Title: Arabidopsis thaliana At1g73170 (P-loop containing nucleoside triphosphate hydrolases superfamily protein)

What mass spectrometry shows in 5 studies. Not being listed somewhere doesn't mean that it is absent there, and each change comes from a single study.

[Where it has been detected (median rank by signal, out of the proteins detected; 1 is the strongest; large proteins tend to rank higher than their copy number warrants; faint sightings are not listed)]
• seedling [no. 2700 of 4600 (3 studies, 1900 to 3200)]
• whole plant [no. 7300 of 10000 (1 study)]

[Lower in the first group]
• nitrogen starvation vs control with nitrogen, in atg8 nine-gene mutant [Arabidopsis thaliana plants]: 7.3-fold (n=4)